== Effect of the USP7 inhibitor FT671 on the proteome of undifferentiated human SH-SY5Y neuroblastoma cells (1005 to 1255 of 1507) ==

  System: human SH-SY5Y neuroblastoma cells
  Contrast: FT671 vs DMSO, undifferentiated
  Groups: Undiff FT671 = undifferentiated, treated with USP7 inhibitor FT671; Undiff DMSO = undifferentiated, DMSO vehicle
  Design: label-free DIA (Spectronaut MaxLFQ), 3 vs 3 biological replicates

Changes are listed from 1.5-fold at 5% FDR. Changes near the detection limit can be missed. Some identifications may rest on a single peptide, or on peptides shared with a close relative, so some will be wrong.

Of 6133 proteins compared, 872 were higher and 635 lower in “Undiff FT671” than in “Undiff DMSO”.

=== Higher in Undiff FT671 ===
gene	description	factor	replicates_agreeing	q
HPCAL1	Hippocalcin-like protein 1	1.9x	3/3	3e-05
CLIC1	Chloride intracellular channel protein 1	1.9x	3/3	5e-05
THTPA	Thiamine-triphosphatase	1.9x	3/3	0.002
KCT2	Keratinocyte-associated transmembrane protein 2	1.9x	3/3	0.04
SCRN1	Secernin-1	1.9x	3/3	0.0003
SPRYD4	SPRY domain-containing protein 4	1.9x	3/3	0.03
RRAGD	Ras-related GTP-binding protein D	1.9x	3/3	0.003
SERPINH1	Serpin H1	1.9x	3/3	7e-05
RBBP9	Serine hydrolase RBBP9	1.9x	3/3	0.0004
GBA1	Lysosomal acid glucosylceramidase	1.9x	3/3	3e-05
STBD1	Starch-binding domain-containing protein 1	1.8x	3/3	0.0002
NUDT16	U8 snoRNA-decapping enzyme	1.8x	3/3	0.0007
ALDH4A1	Delta-1-pyrroline-5-carboxylate dehydrogenase, mitochondrial	1.8x	3/3	0.004
TOM1L2	TOM1-like protein 2	1.8x	3/3	0.01
TRIOBP	TRIO and F-actin-binding protein	1.8x	3/3	0.03
GSTM2	Glutathione S-transferase Mu 2	1.8x	3/3	0.0002
DHRS4	Dehydrogenase/reductase SDR family member 4	1.8x	3/3	0.001
COX20	Cytochrome c oxidase assembly protein COX20, mitochondrial	1.8x	3/3	0.0003
SLC25A4	ADP/ATP translocase 1	1.8x	3/3	4e-05
LACTB2	Endoribonuclease LACTB2	1.8x	3/3	0.0003
ANKRD13A	Ankyrin repeat domain-containing protein 13A	1.8x	3/3	0.04
PYCR1	Pyrroline-5-carboxylate reductase 1, mitochondrial	1.8x	3/3	0.04
TBC1D9B	TBC1 domain family member 9B	1.8x	3/3	0.0005
ITGB1	Integrin beta-1	1.8x	3/3	6e-06
FKBP9	Peptidyl-prolyl cis-trans isomerase FKBP9	1.8x	3/3	3e-05
HDAC7	Histone deacetylase 7	1.8x	3/3	0.003
RPS13	Small ribosomal subunit protein uS15	1.8x	3/3	0.0002
ATL3	Atlastin-3	1.8x	3/3	8e-05
DERL1	Derlin-1	1.8x	3/3	0.005
CAPNS1	Calpain small subunit 1	1.8x	3/3	0.0003
NEDD8-MDP1	NEDD8-MDP1 readthrough, NEDD8-MDP1 readthrough	1.8x	3/3	0.002
IQGAP1	Ras GTPase-activating-like protein IQGAP1	1.8x	3/3	2e-05
UEVLD	Ubiquitin-conjugating enzyme E2 variant 3	1.8x	3/3	0.003
B3GAT3	Galactosylgalactosylxylosylprotein 3-beta-glucuronosyltransferase 3	1.8x	3/3	0.0005
CDH2	Cadherin-2	1.8x	3/3	5e-05
CNPY4	Protein canopy homolog 4	1.8x	3/3	0.002
PLXNA2	Plexin-A2	1.8x	3/3	0.01
RTL8C	Retrotransposon Gag-like protein 8C	1.8x	3/3	0.0002
ECH1	Delta(3,5)-Delta(2,4)-dienoyl-CoA isomerase, mitochondrial	1.8x	3/3	0.0002
ETFDH	Electron transfer flavoprotein-ubiquinone oxidoreductase, mitochondrial	1.8x	3/3	0.005
GMPPA	Mannose-1-phosphate guanylyltransferase regulatory subunit alpha	1.8x	3/3	0.0001
ADK	Adenosine kinase	1.8x	3/3	0.01
GUK1	Guanylate kinase	1.8x	3/3	0.0004
CRIP2	Cysteine-rich protein 2	1.8x	3/3	0.0005
RMDN1	Regulator of microtubule dynamics protein 1	1.8x	3/3	0.0002
PFKP	ATP-dependent 6-phosphofructokinase, platelet type	1.8x	3/3	2e-05
MANF	Mesencephalic astrocyte-derived neurotrophic factor	1.8x	3/3	0.0002
MYDGF	Myeloid-derived growth factor	1.8x	3/3	0.0002
RPL27	Large ribosomal subunit protein eL27	1.8x	3/3	0.0001
CMBL	Carboxymethylenebutenolidase homolog	1.8x	3/3	0.0002
LRSAM1	E3 ubiquitin-protein ligase LRSAM1	1.8x	3/3	0.05
FBLIM1	Filamin-binding LIM protein 1	1.8x	3/3	0.001
NES	Nestin	1.8x	3/3	1e-05
TAGLN2	Transgelin-2	1.8x	3/3	7e-06
GLB1	Beta-galactosidase	1.8x	3/3	0.0004
CAPN2	Calpain-2 catalytic subunit	1.8x	3/3	2e-05
ANK2	Ankyrin-2	1.8x	3/3	0.0001
ASCC3	Activating signal cointegrator 1 complex subunit 3	1.8x	3/3	0.0002
PHLDB1	Pleckstrin homology-like domain family B member 1	1.8x	3/3	0.0002
NCALD	Neurocalcin-delta	1.8x	3/3	4e-05
SGPL1	Sphingosine-1-phosphate lyase 1	1.8x	3/3	0.007
CTSD	Cathepsin D	1.8x	3/3	5e-05
ARMC9	LisH domain-containing protein ARMC9	1.8x	3/3	0.002
EIF4A2	Eukaryotic initiation factor 4A-II	1.8x	3/3	0.003
ARMC10	Armadillo repeat-containing protein 10	1.7x	3/3	0.005
PDP1	[Pyruvate dehydrogenase [acetyl-transferring]]-phosphatase 1, mitochondrial	1.7x	3/3	0.003
RBMS2	RNA-binding motif, single-stranded-interacting protein 2	1.7x	3/3	0.003
SNX18	Sorting nexin-18	1.7x	3/3	0.03
MIEN1	Migration and invasion enhancer 1	1.7x	3/3	0.02
GSN	Gelsolin	1.7x	3/3	6e-05
ZYX	Zyxin	1.7x	3/3	8e-05
GDI1	Rab GDP dissociation inhibitor alpha	1.7x	3/3	0.0005
ANXA11	Annexin A11	1.7x	3/3	4e-05
ADAM17	Disintegrin and metalloproteinase domain-containing protein 17	1.7x	3/3	0.02
TCAF1	TRPM8 channel-associated factor 1	1.7x	3/3	6e-05
PET100	Protein PET100 homolog, mitochondrial	1.7x	3/3	0.02
CKAP4	Cytoskeleton-associated protein 4	1.7x	3/3	2e-05
ACOT9	Acyl-coenzyme A thioesterase 9, mitochondrial	1.7x	3/3	0.0007
SLC25A3	Solute carrier family 25 member 3	1.7x	3/3	4e-05
ENO2	Gamma-enolase	1.7x	3/3	1e-05
BAG2	BAG family molecular chaperone regulator 2	1.7x	3/3	0.0002
P4HB	Protein disulfide-isomerase	1.7x	3/3	7e-06
CDC42BPA	Serine/threonine-protein kinase MRCK alpha	1.7x	3/3	0.0009
THY1	Thy-1 membrane glycoprotein	1.7x	3/3	0.0003
LGALSL	Galectin-related protein	1.7x	3/3	0.009
ARRB1	Beta-arrestin-1	1.7x	3/3	0.01
SCP2	Sterol carrier protein 2	1.7x	3/3	0.001
MICALL1	MICAL-like protein 1	1.7x	3/3	0.03
CORO1A	Coronin-1A	1.7x	3/3	6e-05
TMEM19	Transmembrane protein 19	1.7x	3/3	0.04
SURF4	Surfeit locus protein 4	1.7x	3/3	0.0001
MAPRE3	Microtubule-associated protein RP/EB family member 3	1.7x	3/3	0.003
RRBP1	Ribosome-binding protein 1	1.7x	3/3	4e-05
SDF2L1	Stromal cell-derived factor 2-like protein 1	1.7x	3/3	0.004
PIP4K2C	Phosphatidylinositol 5-phosphate 4-kinase type-2 gamma	1.7x	3/3	0.0007
NCK1	SH2/SH3 adapter protein NCK1	1.7x	3/3	0.003
DFFA	DNA fragmentation factor subunit alpha	1.7x	3/3	8e-05
GMPPB	Mannose-1-phosphate guanylyltransferase catalytic subunit beta	1.7x	3/3	0.0003
MRPS15	Small ribosomal subunit protein uS15m	1.7x	3/3	0.002
LMNA	Prelamin-A/C	1.7x	3/3	1e-05
SUMF2	Inactive C-alpha-formylglycine-generating enzyme 2	1.7x	3/3	6e-05
PPOX	Protoporphyrinogen oxidase	1.7x	3/3	0.01
CAPN1	Calpain-1 catalytic subunit	1.7x	3/3	2e-05
SYNM	Synemin	1.7x	3/3	0.0001
UGGT2	UDP-glucose:glycoprotein glucosyltransferase 2	1.7x	3/3	0.001
DCXR	L-xylulose reductase	1.7x	3/3	0.0001
PICALM	Phosphatidylinositol-binding clathrin assembly protein	1.7x	3/3	0.0002
NCKIPSD	NCK-interacting protein with SH3 domain	1.7x	3/3	0.02
STAM2	Signal transducing adapter molecule 2	1.7x	3/3	0.02
CDS2	Phosphatidate cytidylyltransferase 2	1.7x	3/3	0.002
AP2A1	AP-2 complex subunit alpha-1	1.7x	3/3	3e-05
PPFIBP1	Liprin-beta-1	1.7x	3/3	0.0002
FEZ2	Fasciculation and elongation protein zeta-2	1.7x	3/3	0.02
LYRM4	LYR motif-containing protein 4	1.7x	3/3	0.03
MAD2L2	Mitotic spindle assembly checkpoint protein MAD2B	1.7x	3/3	0.007
NIPSNAP1	Protein NipSnap homolog 1	1.7x	3/3	0.0005
ACADSB	Short/branched chain specific acyl-CoA dehydrogenase, mitochondrial	1.7x	3/3	0.0001
ESYT2	Extended synaptotagmin-2	1.7x	3/3	0.02
MAN1B1	Endoplasmic reticulum mannosyl-oligosaccharide 1,2-alpha-mannosidase	1.7x	3/3	0.007
SPART	Spartin	1.7x	3/3	0.02
BAG3	BAG family molecular chaperone regulator 3	1.7x	3/3	0.02
ARL10	ADP-ribosylation factor-like protein 10	1.7x	3/3	0.03
BRAF	Isoform of P15056, non-specific serine/threonine protein kinase	1.7x	3/3	0.05
MPI	Mannose-6-phosphate isomerase	1.7x	3/3	0.01
ABCB8	Mitochondrial potassium channel ATP-binding subunit	1.7x	3/3	0.002
LASP1	LIM and SH3 domain protein 1	1.7x	3/3	2e-05

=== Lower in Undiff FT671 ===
gene	protein	factor	replicates_agreeing	q
SMAD4	Mothers against decapentaplegic homolog 4	1.7x	3/3	0.001
DDX47	Probable ATP-dependent RNA helicase DDX47	1.7x	3/3	0.0001
RACGAP1	Rac GTPase-activating protein 1	1.7x	3/3	0.0006
NSMCE2	E3 SUMO-protein ligase NSE2	1.7x	3/3	0.04
NUP153	Nuclear pore complex protein Nup153	1.7x	3/3	4e-05
DHFR	Dihydrofolate reductase	1.7x	3/3	0.0003
PHOX2A	Paired mesoderm homeobox protein 2A	1.7x	3/3	0.0009
MDN1	Midasin	1.7x	3/3	0.0003
YEATS4	YEATS domain-containing protein 4	1.7x	3/3	0.04
TCF4	Transcription factor 4	1.7x	3/3	0.003
GTPBP1	GTP-binding protein 1	1.7x	3/3	0.003
COL3A1	Collagen alpha-1(III) chain	1.7x	3/3	0.003
PDS5A	Sister chromatid cohesion protein PDS5 homolog A	1.7x	3/3	0.0004
ARB2A	Cotranscriptional regulator ARB2A	1.7x	3/3	0.03
TACC3	Transforming acidic coiled-coil-containing protein 3	1.7x	3/3	0.001
ZNF3	Zinc finger protein 3	1.7x	3/3	0.03
RNASEH2A	Ribonuclease H2 subunit A	1.7x	3/3	0.0003
MCM6	DNA replication licensing factor MCM6	1.7x	3/3	1e-05
SLC4A7	Sodium bicarbonate cotransporter 3	1.7x	3/3	0.02
RFC3	Replication factor C subunit 3	1.7x	3/3	0.0006
NDUFAF2	NADH dehydrogenase [ubiquinone] 1 alpha subcomplex assembly factor 2	1.7x	3/3	0.003
CAMSAP1	Calmodulin-regulated spectrin-associated protein 1	1.7x	3/3	0.03
TERF2IP	Telomeric repeat-binding factor 2-interacting protein 1	1.7x	3/3	0.0009
TRIR	Telomerase RNA component interacting RNase	1.6x	3/3	0.03
STAG2	Cohesin subunit SA-2	1.6x	3/3	9e-05
TYMS	Thymidylate synthase	1.6x	3/3	0.0004
ATG2B	Autophagy-related protein 2 homolog B	1.6x	3/3	0.02
FUS	RNA-binding protein FUS	1.6x	3/3	0.02
RFC5	Replication factor C subunit 5	1.6x	3/3	0.0009
NSMCE3	Non-structural maintenance of chromosomes element 3 homolog	1.6x	3/3	0.001
GPN1	GPN-loop GTPase 1	1.6x	3/3	0.02
ZNF24	Zinc finger protein 24	1.6x	3/3	0.02
ARK2N	Protein ARK2N	1.6x	3/3	0.02
WTAP	Pre-mRNA-splicing regulator WTAP	1.6x	3/3	0.002
CNNM3	Metal transporter CNNM3	1.6x	3/3	0.02
SRP54	Signal recognition particle subunit SRP54	1.6x	3/3	0.0005
HSPBP1	Hsp70-binding protein 1	1.6x	3/3	0.0001
PUDP	Pseudouridine-5'-phosphatase	1.6x	3/3	0.02
PATL1	Protein PAT1 homolog 1	1.6x	3/3	0.03
SMC4	Structural maintenance of chromosomes protein 4	1.6x	3/3	3e-05
VPS13A	Intermembrane lipid transfer protein VPS13A	1.6x	3/3	0.005
DEK	Protein DEK	1.6x	3/3	0.0008
MARS1	Methionine--tRNA ligase, cytoplasmic	1.6x	3/3	0.0002
TFAM	Transcription factor A, mitochondrial	1.6x	3/3	0.0002
ATP7A	Copper-transporting ATPase 1	1.6x	3/3	0.0007
POLR2D	DNA-directed RNA polymerase II subunit RPB4	1.6x	3/3	0.02
WDR45	WD repeat domain phosphoinositide-interacting protein 4	1.6x	3/3	0.04
ORC3	Origin recognition complex subunit 3	1.6x	3/3	0.02
NOC2L	Nucleolar complex protein 2 homolog	1.6x	3/3	0.0001
SMC1A	Structural maintenance of chromosomes protein 1A	1.6x	3/3	1e-05
SUDS3	Sin3 histone deacetylase corepressor complex component SDS3	1.6x	3/3	0.02
GEMIN6	Gem-associated protein 6	1.6x	3/3	0.01
UBTF	Nucleolar transcription factor 1	1.6x	3/3	0.0003
EXOSC4	Exosome complex component RRP41	1.6x	3/3	0.001
RNASEH2B	Ribonuclease H2 subunit B	1.6x	3/3	0.03
RIF1	Telomere-associated protein RIF1	1.6x	3/3	0.001
GINS4	DNA replication complex GINS protein SLD5	1.6x	3/3	0.009
CDC40	Pre-mRNA-processing factor 17	1.6x	3/3	0.002
MED6	Mediator of RNA polymerase II transcription subunit 6	1.6x	3/3	0.02
CCDC91	Coiled-coil domain-containing protein 91	1.6x	3/3	0.009
TRA2A	Transformer-2 protein homolog alpha	1.6x	3/3	0.0002
RCL1	RNA 3'-terminal phosphate cyclase-like protein	1.6x	3/3	0.003
TRIM24	Transcription intermediary factor 1-alpha	1.6x	3/3	0.0007
FAM53C	Protein FAM53C	1.6x	3/3	0.009
QSER1	Glutamine and serine-rich protein 1	1.6x	3/3	0.02
CHORDC1	Cysteine and histidine-rich domain-containing protein 1	1.6x	3/3	0.02
SUGP1	SURP and G-patch domain-containing protein 1	1.6x	3/3	0.002
A0A8I5KWQ7	readthrough, FERM domain-containing protein	1.6x	3/3	0.005
KATNA1	Katanin p60 ATPase-containing subunit A1	1.6x	3/3	0.003
STRBP	Spermatid perinuclear RNA-binding protein	1.6x	3/3	0.003
RFC2	Replication factor C subunit 2	1.6x	3/3	0.0005
PCM1	Isoform of Q15154, Pericentriolar material 1 protein	1.6x	3/3	0.0004
SMC3	Structural maintenance of chromosomes protein 3	1.6x	3/3	3e-05
C5orf24	UPF0461 protein C5orf24	1.6x	3/3	0.01
TRIM33	E3 ubiquitin-protein ligase TRIM33	1.6x	3/3	0.002
XPC	DNA repair protein complementing XP-C cells	1.6x	3/3	0.006
NEK9	Serine/threonine-protein kinase Nek9	1.6x	3/3	0.0007
UTP4	U3 small nucleolar RNA-associated protein 4 homolog	1.6x	3/3	0.004
NUP35	Nucleoporin NUP35	1.6x	3/3	0.04
SCLY	Isoform of Q96I15, Selenocysteine lyase	1.6x	3/3	0.03
USP16	Ubiquitin carboxyl-terminal hydrolase 16	1.6x	3/3	0.05
RFC4	Replication factor C subunit 4	1.6x	3/3	0.0003
WAPL	Wings apart-like protein homolog	1.6x	3/3	0.03
SPEN	Msx2-interacting protein	1.6x	3/3	0.0003
TARBP2	RISC-loading complex subunit TARBP2	1.6x	3/3	0.04
CHD1	Chromodomain-helicase-DNA-binding protein 1	1.6x	3/3	0.01
THEM4	Acyl-coenzyme A thioesterase THEM4	1.6x	3/3	0.03
KCTD15	BTB/POZ domain-containing protein KCTD15	1.6x	3/3	0.006
PRC1	Protein regulator of cytokinesis 1	1.6x	3/3	0.01
MFAP1	Microfibrillar-associated protein 1	1.6x	3/3	0.0005
PEX5	Peroxisomal targeting signal 1 receptor	1.6x	3/3	0.05
GATA3	Trans-acting T-cell-specific transcription factor GATA-3	1.6x	3/3	0.02
AKAP9	A-kinase anchor protein 9	1.6x	3/3	0.003
SLC16A1	Monocarboxylate transporter 1	1.6x	3/3	0.003
BRD1	Bromodomain-containing protein 1	1.6x	3/3	0.005
SAFB2	Scaffold attachment factor B2	1.6x	3/3	0.001
HMG20A	High mobility group protein 20A	1.6x	3/3	0.001
PPM1G	Protein phosphatase 1G	1.6x	3/3	0.0001
SYF2	Pre-mRNA-splicing factor SYF2	1.6x	3/3	0.002
ANAPC1	Anaphase-promoting complex subunit 1	1.6x	3/3	0.005
ATAD2	ATPase family AAA domain-containing protein 2	1.6x	3/3	0.002
DDX49	Probable ATP-dependent RNA helicase DDX49	1.6x	3/3	0.008
ADNP	Activity-dependent neuroprotector homeobox protein	1.6x	3/3	0.0007
ORC5	Origin recognition complex subunit 5	1.6x	3/3	0.006
CNPY3	Protein canopy homolog 3	1.6x	3/3	0.04
EIF6	Eukaryotic translation initiation factor 6	1.6x	3/3	0.0008
VMA21	Vacuolar ATPase assembly integral membrane protein VMA21	1.6x	3/3	0.01
KAT8	Histone acetyltransferase KAT8	1.6x	3/3	0.006
CCDC97	Coiled-coil domain-containing protein 97	1.6x	3/3	0.03
RPRD2	Regulation of nuclear pre-mRNA domain-containing protein 2	1.6x	3/3	0.001
PM20D2	Xaa-Arg dipeptidase	1.6x	3/3	0.02
RAE1	mRNA export factor RAE1	1.6x	3/3	0.02
RPS27	Small ribosomal subunit protein eS27	1.6x	3/3	7e-05
WRNIP1	ATPase WRNIP1	1.6x	3/3	0.001
RAD50	DNA repair protein RAD50	1.6x	3/3	0.0001
SRBD1	S1 RNA-binding domain-containing protein 1	1.6x	3/3	0.002
PHAX	Phosphorylated adapter RNA export protein	1.6x	3/3	0.003
MCM2	DNA replication licensing factor MCM2	1.6x	3/3	8e-05
MRGBP	MRG/MORF4L-binding protein	1.6x	3/3	0.02
KIF2C	Kinesin-like protein KIF2C	1.6x	3/3	0.009
EXOSC8	Exosome complex component RRP43	1.6x	3/3	0.01
CCDC25	Coiled-coil domain-containing protein 25	1.6x	3/3	0.01
HNRNPD	Heterogeneous nuclear ribonucleoprotein D0	1.6x	3/3	0.002
TMEM181	Transmembrane protein 181	1.6x	3/3	0.03
SCD	Stearoyl-CoA desaturase	1.6x	3/3	0.03